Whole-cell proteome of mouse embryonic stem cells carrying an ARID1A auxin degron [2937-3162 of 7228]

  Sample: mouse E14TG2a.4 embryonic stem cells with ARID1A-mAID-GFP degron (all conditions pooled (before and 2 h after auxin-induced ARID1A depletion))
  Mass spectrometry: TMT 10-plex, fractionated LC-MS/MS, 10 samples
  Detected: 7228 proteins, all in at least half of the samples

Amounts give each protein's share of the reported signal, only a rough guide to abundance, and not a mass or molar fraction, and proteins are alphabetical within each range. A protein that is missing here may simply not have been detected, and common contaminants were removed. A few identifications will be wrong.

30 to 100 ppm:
Arf-GAP with coiled-coil, ANK repeat and PH domain-containing protein 2 (Acap2); Golgi resident protein GCP60 (Acbd3); Long-chain-fatty-acid--CoA ligase 1 (Acsl1); Double-stranded RNA-specific adenosine deaminase (Adar); Transcription factor Gibbin (Ahdc1); Succinate-semialdehyde dehydrogenase, mitochondrial (Aldh5a1); Anaphase-promoting complex subunit 4 (Anapc4); Annexin A5 (Anxa5); AP-2 complex subunit sigma (Ap2s1); AP-3 complex subunit mu-1 (Ap3m1); ADP-ribosylation factor GTPase-activating protein 1 (Arfgap1); AT-rich interactive domain-containing protein 5B (Arid5b); ADP-ribosylation factor-like protein 1 (Arl1); Armadillo repeat-containing protein 1 (Armc1); Abnormal spindle-like microcephaly-associated protein homolog (Aspm); Sodium/potassium-transporting ATPase subunit alpha-3 (Atp1a3); Sodium/potassium-transporting ATPase subunit beta-1 (Atp1b1); ATP synthase F(1) complex subunit epsilon, mitochondrial (Atp5f1e); BPTF-associated chromatin complex component 1 (Bacc1); BCLAF1 and THRAP3 family member 3 (Bclaf3); Serine hydrolase BPHL (Bphl); BSD domain-containing protein 1 (Bsdc1); Carnosine N-methyltransferase (Carnmt1); E3 ubiquitin-protein ligase CBL (Cbl); Coiled-coil domain-containing protein 9 (Ccdc9); Cyclin-L2 (Ccnl2).
Cyclin-T2 (Ccnt2); CD2 antigen cytoplasmic tail-binding protein 2 (Cd2bp2); Cell division cycle protein 20 homolog (Cdc20); Ubiquitin-conjugating enzyme E2 R1 (Cdc34); Borealin (Cdca8); Threonylcarbamoyladenosine tRNA methylthiotransferase (Cdkal1); Cysteine dioxygenase type 1 (Cdo1); Cell surface hyaluronidase (Cemip2); Chromatin target of PRMT1 protein (Chtop); CDGSH iron-sulfur domain-containing protein 2 (Cisd2); Cyclin-dependent kinases regulatory subunit 1 (Cks1b); Calmegin (Clgn); Conserved oligomeric Golgi complex subunit 3 (Cog3); Conserved oligomeric Golgi complex subunit 7 (Cog7); Cytochrome c oxidase subunit 7A2-like, mitochondrial (Cox7a2l); Cysteine and glycine-rich protein 1 (Csrp1); CTTNBP2 N-terminal-like protein (Cttnbp2nl); CXXC-type zinc finger protein 1 (Cxxc1); Cytochrome P450 2C55 (Cyp2c55); Disabled homolog 2 (Dab2); Lariat debranching enzyme (Dbr1); DDB1- and CUL4-associated factor 8 (Dcaf8); Dynactin subunit 4 (Dctn4); DCN1-like protein 5 (Dcun1d5); DET1- and DDB1-associated protein 1 (Dda1); Delta(24)-sterol reductase (Dhcr24).
Deoxyhypusine synthase (Dhps); Dehydrogenase/reductase SDR family member 1 (Dhrs1); Probable ATP-dependent RNA helicase DHX40 (Dhx40); DIS3-like exonuclease 2 (Dis3l2); Dynein axonemal assembly factor 10 (Dnaaf10); Dedicator of cytokinesis protein 7 (Dock7); Sister chromatid cohesion protein DCC1 (DSCC1); Segment polarity protein dishevelled homolog DVL-2 (Dvl2); Selenocysteine-specific elongation factor (Eefsec); Histone-lysine N-methyltransferase EHMT2 (Ehmt2); RNA polymerase II elongation factor ELL (Ell); Alpha-endosulfine (Ensa); Band 4.1-like protein 5 (Epb41l5); Exocyst complex component 3 (Exoc3); Protein FAM118A (Fam118a); F-box/LRR-repeat protein 20 (Fbxl20); FHF complex subunit HOOK interacting protein 2A (Fhip2a); Fibronectin type-III domain-containing protein 3A (Fndc3a); Ferritin light chain 1 (Ftl1); FUN14 domain-containing protein 2 (Fundc2); Glutamate--cysteine ligase catalytic subunit (Gclc); mRNA export factor GLE1 (Gle1); Glucocorticoid modulatory element-binding protein 1 (Gmeb1); Golgi reassembly-stacking protein 2 (Gorasp2); G patch domain-containing protein 1 (Gpatch1); Beta-adrenergic receptor kinase 1 (Grk2).
Very-long-chain (3R)-3-hydroxyacyl-CoA dehydratase 2 (Hacd2); Holocytochrome c-type synthase (Hccs); High mobility group protein HMGI-C (Hmga2); Protein Hook homolog 2 (Hook2); Heat shock factor-binding protein 1 (Hsbp1); Inhibitor of Bruton tyrosine kinase (Ibtk); Integrator complex subunit 8 (Ints8); Interferon regulatory factor 2-binding protein 1 (Irf2bp1); Pre-mRNA-splicing factor ISY1 homolog (Isy1); Protein IWS1 homolog (Iws1); KAT8 regulatory NSL complex subunit 1 (Kansl1); Lysine-specific demethylase 6A (Kdm6a); Kinesin-like protein KIF14 (Kif14); KIF-binding protein (Kifbp); Kinesin light chain 2 (Klc2); Ragulator complex protein LAMTOR5 (Lamtor5); Lysosomal alpha-mannosidase (Man2b1); Induced myeloid leukemia cell differentiation protein Mcl-1 homolog (Mcl1); Mediator of RNA polymerase II transcription subunit 12 (Med12); Mediator of RNA polymerase II transcription subunit 4 (Med4); N(6)-adenosine-methyltransferase non-catalytic subunit METTL14 (Mettl14); E3 ubiquitin-protein ligase makorin-2 (Mkrn2); Myosin phosphatase Rho-interacting protein (Mprip); Melanoregulin (Mreg); Large ribosomal subunit protein uL10m (Mrpl10); Large ribosomal subunit protein bL19m (Mrpl19).
Large ribosomal subunit protein uL24m (Mrpl24); Large ribosomal subunit protein uL4m (Mrpl4); Large ribosomal subunit protein mL44 (Mrpl44); Large ribosomal subunit protein mL45 (Mrpl45); Large ribosomal subunit protein bL9m (Mrpl9); Small ribosomal subunit protein mS23 (Mrps23); c-Myc-binding protein (Mycbp); N-alpha-acetyltransferase 20 (Naa20); Nicotinate phosphoribosyltransferase (Naprt); Neural cell adhesion molecule 1 (Ncam1); Nuclear cap-binding protein subunit 3 (Ncbp3); Nuclear receptor corepressor 2 (Ncor2); Nicastrin (Ncstn); NADH dehydrogenase [ubiquinone] 1 alpha subcomplex subunit 7 (Ndufa7); Adaptin ear-binding coat-associated protein 1 (Necap1); Adaptin ear-binding coat-associated protein 2 (Necap2); Serine/threonine-protein kinase Nek3 (Nek3); Nuclear transcription factor Y subunit gamma (Nfyc); NACHT, LRR and PYD domains-containing protein 4C (Nlrp4c); Nuclear exosome regulator NRDE2 (Nrde2); Sterol-4-alpha-carboxylate 3-dehydrogenase, decarboxylating (Nsdhl); 28S rRNA (cytosine-C(5))-methyltransferase (Nsun5); Cytosolic Fe-S cluster assembly factor NUBP1 (Nubp1); NudC domain-containing protein 2 (Nudcd2); FMR1-interacting protein NUFIP1 (Nufip1); NTF2-related export protein 1 (Nxt1).
ADP-ribose glycohydrolase OARD1 (Oard1); OCIA domain-containing protein 1 (Ociad1); Osteoclast-stimulating factor 1 (Ostf1); Prolyl 4-hydroxylase subunit alpha-1 (P4ha1); Phosphofurin acidic cluster sorting protein 1 (Pacs1); Poly(A) polymerase gamma (Papolg); PRKC apoptosis WT1 regulator protein (Pawr); Polycomb group RING finger protein 6 (Pcgf6); PCI domain-containing protein 2 (Pcid2); Platelet endothelial cell adhesion molecule (Pecam1); Retrotransposon-derived protein PEG10 (Peg10); Peroxisomal targeting signal 1 receptor (Pex5); PHD finger protein 11 (Phf11); E3 SUMO-protein ligase PIAS4 (Pias4); Phosphatidylinositol 5-phosphate 4-kinase type-2 beta (Pip4k2b); Phosphatidylserine decarboxylase proenzyme, mitochondrial (Pisd); Plakophilin-4 (Pkp4); Putative phospholipase B-like 2 (Plbd2); Procollagen-lysine,2-oxoglutarate 5-dioxygenase 1 (Plod1); DNA polymerase epsilon subunit 2 (Pole2); DNA-directed RNA polymerase II subunit RPB9 (Polr2i); DNA-directed RNA polymerase III subunit RPC5 (Polr3e); POU domain, class 2, transcription factor 1 (Pou2f1); Liprin-alpha-2 (Ppfia2); Peptidyl-prolyl cis-trans isomerase-like 3 (Ppil3); Protein kinase C delta type (Prkcd).
Pre-mRNA-splicing factor 38A (Prpf38a); 26S proteasome non-ATPase regulatory subunit 9 (Psmd9); Proteasome inhibitor PI31 subunit (Psmf1); Focal adhesion kinase 1 (Ptk2); Protein tyrosine phosphatase type IVA 2 (Ptp4a2); Ras-related protein Rab-21 (Rab21); Retinoblastoma-associated protein (Rb1); RNA-binding protein 38 (Rbm38/Rbm24); RNA-binding protein 4 (Rbm4); RNA-binding protein 42 (Rbm42); Reticulocalbin-3 (Rcn3); Chaperone Ric-8A (Ric8a); Regulator of MON1-CCZ1 complex (Rmc1); Ribosomal protein S6 kinase alpha-5 (Rps6ka5); RNA polymerase I-specific transcription initiation factor RRN3 (Rrn3); Probable ribosome biogenesis protein RLP24 (Rsl24d1); Myotubularin-related protein 5 (Sbf1); Sec1 family domain-containing protein 2 (Scfd2); Selenocysteine lyase (Scly); Sentrin-specific protease 1 (Senp1); N-lysine methyltransferase SETD6 (Setd6); Splicing factor, suppressor of white-apricot homolog (Sfswap); Solute carrier family 12 member 4 (Slc12a4); Ribosome biogenesis protein SLX9 homolog (Slx9); SWI/SNF-related matrix-associated actin-dependent regulator of chromatin subfamily A-like protein 1 (Smarcal1); Nonsense-mediated mRNA decay factor SMG8 (Smg8).
U1 small nuclear ribonucleoprotein C (Snrpc); Sorting nexin-30 (Snx30); C-Jun-amino-terminal kinase-interacting protein 4 (Spag9); Mitochondrial inner membrane m-AAA protease component paraplegin (Spg7); Spindle and centriole-associated protein 1 (Spice1); Signal recognition particle 19 kDa protein (Srp19); Signal transducer and activator of transcription 1 (Stat1); Sin3 histone deacetylase corepressor complex component SDS3 (Suds3); Supervillin (Svil); Transcription initiation factor TFIID subunit 10 (Taf10); Transcription initiation factor TFIID subunit 5 (Taf5); TBC1 domain family member 10B (Tbc1d10b); Tubulin-specific chaperone C (Tbcc); Tubulin-specific chaperone cofactor E-like protein (Tbcel); TATA-box-binding protein (Tbp/Tbpl2); Ribosome quality control complex subunit TCF25 (Tcf25); Mitochondrial import inner membrane translocase subunit Tim13 (Timm13); Thymidine kinase, cytosolic (Tk1); Transducin-like enhancer protein 4 (Tle4/Tle1); Transmembrane emp24 domain-containing protein 9 (Tmed9); Target of EGR1 protein 1 (Toe1); Thiopurine S-methyltransferase (Tpmt); Trafficking protein particle complex subunit 13 (Trappc13); Tuberin (Tsc2); Pre-rRNA-processing protein TSR2 homolog (Tsr2); Tetratricopeptide repeat protein 33 (Ttc33).
Tubulin gamma-1 chain (Tubg1/Tubg2); S-adenosyl-L-methionine-dependent tRNA 4-demethylwyosine synthase TYW1 (Tyw1); UDP-N-acetylhexosamine pyrophosphorylase (Uap1); Ubiquitin-like modifier-activating enzyme 5 (Uba5); Ubiquitin-conjugating enzyme E2 variant 1 (Ube2v1); Serine/threonine-protein kinase ULK1 (Ulk1); RING finger protein unkempt homolog (Unk); Spermatogenesis-defective protein 39 homolog (Vipas39); Vacuolar protein sorting-associated protein 26B (Vps26b); Vacuolar protein sorting-associated protein 53 homolog (Vps53); Vacuolar protein sorting-associated protein VTA1 homolog (Vta1); ATPase WRNIP1 (Wrnip1); YEATS domain-containing protein 4 (Yeats4); 3'-5' RNA helicase YTHDC2 (Ythdc2); Zinc finger and BTB domain-containing protein 17 (Zbtb17); Zinc finger CCCH domain-containing protein 8 (Zc3h8); AN1-type zinc finger protein 1 (Zfand1); Zinc finger protein 516 (Znf516).